Pm20d1, N-fatty-acyl-amino acid synthase/hydrolase PM20D1, Mus musculus [Q8C165]

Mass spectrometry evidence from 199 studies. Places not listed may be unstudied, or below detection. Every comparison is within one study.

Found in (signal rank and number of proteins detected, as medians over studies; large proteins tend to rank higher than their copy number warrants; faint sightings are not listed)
- small intestine epithelium | no. 800 of 4900 (1 study)
- urine | no. 320 of 640 (1 study)
- liver | no. 910 of 4600 (90 studies, middle half 720 to 1200)
- hepatocytes | no. 1100 of 5300 (4 studies, 480 to 1300)
- kidney tubules | no. 1100 of 6100 (2 studies, 920 to 1400)
- primary hepatocytes | no. 1100 of 4900 (2 studies, 870 to 1300)
- quadriceps muscle | no. 1100 of 4000 (1 study)
- blood plasma | no. 560 of 1000 (6 studies, 180 to 650)
- kidney | no. 1200 of 4800 (26 studies, middle half 880 to 1900)
- feces (microbial community with Mus musculus) | no. 500 of 750 (1 study)
- pancreas | no. 1300 of 4800 (4 studies, 660 to 1600)
- kidney cortex | no. 860 of 1700 (1 study)
- colon (Mus musculus with Citrobacter rodentium) | no. 1600 of 4700 (1 study)
- astrocytes | no. 2000 of 6800 (2 studies, 1100 to 2900)
- brown adipose tissue | no. 1800 of 5000 (8 studies, middle half 1700 to 2100)
- fetal liver HSPCs | no. 1600 of 3800 (1 study)
- ileum | no. 1700 of 3800 (2 studies, 860 to 2600)
- intestine | no. 2000 of 5300 (2 studies, 1300 to 2800)
- small intestine | no. 2200 of 6000 (2 studies, 1900 to 2500)
- brain endothelial cells | no. 2300 of 6400 (2 studies, 1100 to 3400)
- glomeruli | no. 2900 of 9700 (1 study)
- jejunum | no. 2600 of 7600 (2 studies, 780 to 4400)
- glomerulus | no. 2100 of 4200 (1 study)
- cardiomyocytes | no. 2500 of 5800 (2 studies, 2000 to 3000)
- colon epithelial cells | no. 2500 of 5800 (2 studies, 2100 to 2900)
- heart infarct border zone | no. 1800 of 2900 (1 study)
- distal colon | no. 2700 of 6000 (1 study)
- intestinal epithelial cells | no. 3100 of 7300 (1 study)
- gonadal white adipocytes | no. 3200 of 7600 (1 study)
- heart | no. 2600 of 4800 (8 studies, middle half 2300 to 3100)
- mesangial cells | no. 2300 of 3500 (1 study)
- visceral adipose tissue | no. 3600 of 8700 (1 study)
- large intestine | no. 3300 of 7300 (1 study)
- proximal colon | no. 3000 of 5900 (1 study)
- kidney glomerulus | no. 3700 of 8800 (1 study)
- right ventricle | no. 2900 of 5000 (2 studies, 2700 to 3100)
- epididymal white adipose tissue | no. 3300 of 6200 (3 studies, 2200 to 3800)
- gonadal adipose tissue | no. 3500 of 6400 (1 study)
- subcutaneous adipose tissue | no. 4000 of 8700 (1 study)
- liver-recruited macrophages | no. 3000 of 4600 (1 study)
- colon epithelium (Mus musculus with Citrobacter rodentium) | no. 3600 of 6300 (1 study)
- adipose tissue | no. 3700 of 6500 (1 study)
- brain | no. 4600 of 9900 (1 study)
- colon | no. 3200 of 4800 (1 study)
- left ventricle | no. 3300 of 4900 (3 studies, 2800 to 3400)
- cortex | no. 3900 of 6700 (1 study)
- subcutaneous white adipose tissue | no. 4000 of 7100 (2 studies, 3200 to 4800)
- spinal cord | no. 4100 of 6900 (1 study)
- left atrium | no. 3700 of 5500 (1 study)
- forebrain | no. 4400 of 7600 (1 study)
- lung | no. 4200 of 7000 (7 studies, 1800 to 6300)
- mini-oocytes | no. 4100 of 6000 (1 study)
- embryonic stem cells | no. 5000 of 7700 (2 studies, 4300 to 5600)
- anterior presomitic mesoderm | no. 5000 of 7800 (1 study)
- testis | no. 5500 of 8600 (3 studies, 4000 to 6300)
- posterior presomitic mesoderm | no. 5300 of 7800 (1 study)

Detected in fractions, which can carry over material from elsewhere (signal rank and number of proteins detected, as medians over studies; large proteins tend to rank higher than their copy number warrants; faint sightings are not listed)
- blood serum, chylomicrons | no. 21 of 320 (1 study)
- blood serum, LDL | no. 38 of 400 (1 study)
- blood plasma, VLDL | no. 38 of 170 (1 study)
- blood serum, VLDL | no. 100 of 960 (1 study)
- kidney, integral membranes | no. 190 of 1700 (1 study)
- liver, mitochondria | no. 360 of 2400 (3 studies, 340 to 650)
- primary hepatocytes, insoluble fraction | no. 380 of 2200 (1 study)
- liver, cytoplasm | no. 690 of 6600 (1 study)
- intestine, integral membranes | no. 400 of 1900 (1 study)
- liver, nuclear extract | no. 750 of 6500 (1 study)
- liver, nucleus | no. 580 of 2800 (1 study)
- kidney, nuclear extract | no. 1000 of 7200 (1 study)
- liver, membranes | no. 970 of 3500 (1 study)

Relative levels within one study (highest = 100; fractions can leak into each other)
- liver 100, kidney 66, brain 13
- kidney 100, lung 15
- liver 100, kidney 72, brain 21
- liver 100, kidney 94, heart 19, small intestine 18, down to brain 7

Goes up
- obese vs lean mice, ultracentrifugation-isolated AdEVs, in adipocyte-derived extracellular vesicles from epididymal white adipose tissue of male C57BL/6J mice, isolated by ultracentrifugation: 2.4x (n=4)
- 4 weeks of voluntary wheel running vs sedentary, in plasma extracellular vesicles isolated by size-exclusion chromatography from adult male C57BL/6J mice: 12x (n=4)
- adenine-induced chronic kidney disease vs control diet, both vehicle-treated, in blood serum of adult male C57BL/6JCrl mice: 2.2x (n=5)
- PD0325901 only (CHIR99021 withdrawn) for 3 days vs 2iL, in mouse E14Tg2a embryonic stem cells: 2.8x (n=3)
- 48 h vs 0 h, in mouse embryonic stem cell-derived gastruloids: 1.6x (n=3)
- 120 h vs 0 h, in mouse embryonic stem cell-derived gastruloids: 1.8x (n=3)
- CMTR1 conditional knockout (Emx1-Cre) vs wild type, in hippocampus of 10-week-old male mice: 1.3x (n=4)
- differentiated enterocyte-like state (Wnt inhibition with IWP-2) vs crypt-like state (Wnt stimulation with CHIR99021), in mini-gut organoids grown from mouse Lgr5+ intestinal stem cells in Matrigel: 8.2x (n=3)
- differentiated (Wnt inhibition, IWP-2) vs crypt-like (Wnt stimulation, CHIR99021), in mini-gut organoids grown in Matrigel from mouse Lgr5+ intestinal stem cells: 8.7x (n=3)
- 4 weeks vs 1 week of age, in kidney of C57BL/6J mice: 2.8x (n=10)
- NPLC0393 vs no NPLC0393, both with CCl4, in liver of male C57BL/6 mice: 1.6x (n=3)
- 4 weeks vs 1 week of age, in liver of C57BL/6J mice: 2.1x (n=10)
- cold (5 °C) vs thermoneutral (30 °C), 3 weeks, in subcutaneous white adipose tissue of male C57BL/6J mice: 2.4x (n=5)
- Mov10l1 conditional knockout vs littermate control, in testes of adult mice: 6.6x (n=5)

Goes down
- 12 days after Trypanosoma brucei brucei infection vs before infection, in haptoglobin-knockout mice, in blood plasma of haptoglobin-knockout mice: 2x (n=3)
- high-fat diet vs normal chow diet, in interscapular brown adipose tissue of mice: 1.6x (n=4)
- Citrobacter rodentium infection (14 days) vs uninfected, in epithelial Dhps-deleted mice, in isolated colonic epithelial cells of mice: 5.6x (n=3)
- epithelial Dhps deletion vs floxed control, both infected with Citrobacter rodentium, in isolated colonic epithelial cells of mice: 3.1x (n=3)
- wild-type C. rodentium-attached cells (6 dpi) vs uninfected, in EpCAM+ colonic epithelial cells sorted from distal colon of C57BL/6 mice: 3.4x (n=3)
- CRM12 C. rodentium-attached cells (6 dpi) vs uninfected, in EpCAM+ colonic epithelial cells sorted from distal colon of C57BL/6 mice: 2.2x (n=3)
- treated vs untreated, in distal colon of mice: 1.7x (n=8)
- Hpb infection (day 14) vs naive, in mast cell ST2 cKO mice, in duodenum of adult MCPT5Cre x ST2f/f mast cell ST2 conditional knockout mice: 1.5x (n=4)
- 48 h of epiblast-like cell induction vs untreated, in mouse embryonic stem cells (E14TG2a) differentiated towards epiblast-like cells: 2.2x (n=4)
- 72 h of epiblast-like cell induction vs untreated, in mouse embryonic stem cells (E14TG2a) differentiated towards epiblast-like cells: 2.3x (n=4)
- Rbm20-R636Q homozygous (DCM) vs wild type, both given PBS, in hearts of mice: 2.6x (n=4)
- Rbm20 P635L knock-in vs wild type, in NP-40 soluble fraction of left ventricles of 14-17 week old mice: 2.8x (n=6)
- Rbm20 R636Q knock-in vs wild type, in NP-40 soluble fraction of left ventricles of 14-17 week old mice: 3x (n=6)
- wild-type Citrobacter rodentium infection vs uninfected, in intestinal epithelial cells isolated from the colon of mice: 2.8x (n=2)
- unilateral ureteral obstruction vs sham operation, in kidney of adult mice: 18x (n=5)
- Apc/Smad4 intestinal cancer cachexia vs wild-type littermates, females, in liver of C57BL/6N-background mice: 1.4x (n=2)
- CCl4 vs olive oil control, in liver of male C57BL/6 mice: 1.6x (n=3)
- long-acting glucagon analogue vs vehicle, wild type on high-fat diet, in liver of mice: 1.6x (n=4)
- imiquimod with vehicle gel vs vehicle gel only, in back skin of adult mice: 2.8x (n=6)

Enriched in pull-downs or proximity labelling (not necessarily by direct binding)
- RACK2 pull-down vs beads without RACK2, in pull-downs with avidin beads from mouse liver lysate: 3.1x (n=2)

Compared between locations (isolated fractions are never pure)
- dorsal spinal cord vs dorsal root ganglia, in Mus musculus: 7x higher (n=6)
- villi vs crypts, both pair-fed, in Mus musculus: 3.9x higher (n=7)
- kidney vs brain, in Mus musculus: 5.1x higher (n=2)
- kidney vs brain, in Mus musculus: 3.3x higher (n=2)
- kidney vs liver, ZT7, in Mus musculus nuclear extract: 2x lower (n=3)
- kidney vs liver, ZT10, in Mus musculus nuclear extract: 2.4x lower (n=3)
- lobule layer 8 vs lobule layer 1, in hepatocytes sorted by CD73 and E-cadherin from mouse liver: 1.8x lower (n=5)
- liver vs brain, in Mus musculus: 7.8x higher (n=2)
- liver vs brain, in Mus musculus: 4.6x higher (n=2)
- lung vs kidney, in Mus musculus: 7.6x lower (n=3)
- lung vs liver, in Mus musculus membranes: 16x lower (n=3)
- lung vs liver, ZT7, in Mus musculus nuclear extract: 13x lower (n=3)
- lung vs liver, ZT10, in Mus musculus nuclear extract: 16x lower (n=3)
- right atrium vs right ventricle, in heart tissue of mice: 3.1x lower (n=3)